Effect of SARS-CoV-2 infection on the SND1 protein interactome in human A549-ACE2 cells

SND1 is a host RNA-binding protein that binds viral negative-sense RNA and promotes SARS-CoV-2 RNA synthesis. Endogenous SND1 was immunoprecipitated from ACE2-expressing A549 lung cells either infected with SARS-CoV-2 for 24 hours or mock-infected. The co-purifying proteins were compared between the two conditions to find interactions gained or lost during infection.

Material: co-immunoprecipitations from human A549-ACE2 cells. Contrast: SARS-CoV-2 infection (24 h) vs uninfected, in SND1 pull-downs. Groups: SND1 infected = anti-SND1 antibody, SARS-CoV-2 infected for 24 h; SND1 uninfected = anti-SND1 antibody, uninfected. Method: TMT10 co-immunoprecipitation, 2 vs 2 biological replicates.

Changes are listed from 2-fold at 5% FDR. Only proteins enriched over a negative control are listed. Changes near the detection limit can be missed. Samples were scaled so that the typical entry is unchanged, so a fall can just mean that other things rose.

Of 2568 proteins compared, 4 were higher and 5 lower in “SND1 infected” than in “SND1 uninfected”.

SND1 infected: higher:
Nucleoprotein (N) from Severe acute respiratory syndrome coronavirus 2: 27x, 2/2 agree; ORF9b protein (9b) from Severe acute respiratory syndrome coronavirus 2: 11x, 2/2 agree; Oxysterol-binding protein-related protein 3 (OSBPL3) from Homo sapiens: 2.3x, 2/2 agree; Protein HIRA (HIRA) from Homo sapiens: 2.3x, 2/2 agree.

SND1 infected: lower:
TRA2A: 3x, 2/2 agree; SRSF5: 2.5x, 2/2 agree; THRAP3: 2.5x, 2/2 agree; TRA2B: 2.4x, 2/2 agree; SRSF6: 2.4x, 2/2 agree.

The viral nucleoprotein N and ORF9b gain association with SND1 on infection, as does the membrane-associated lipid-transfer protein OSBPL3. Several SR-type splicing regulators (TRA2A, TRA2B, SRSF5, SRSF6, THRAP3) are recovered less, consistent with SND1 shifting away from host mRNA-processing partners. Changes in a pull-down can reflect altered availability or localization of partners as well as altered binding.